## SEC16A (SEC16 homolog A (S. cerevisiae)) in Equus caballus [ENSECAP00000005354]

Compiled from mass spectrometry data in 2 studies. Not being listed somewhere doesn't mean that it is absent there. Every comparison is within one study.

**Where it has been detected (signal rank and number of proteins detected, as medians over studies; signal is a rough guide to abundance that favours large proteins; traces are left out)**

- myofibroblasts; #1800 of 3200 (1 study)
- right atrium; #2500 of 4800 (1 study)
- left ventricle; #2600 of 4500 (1 study)
- left atrium; #2700 of 4500 (1 study)
- right ventricle; #2700 of 4600 (1 study)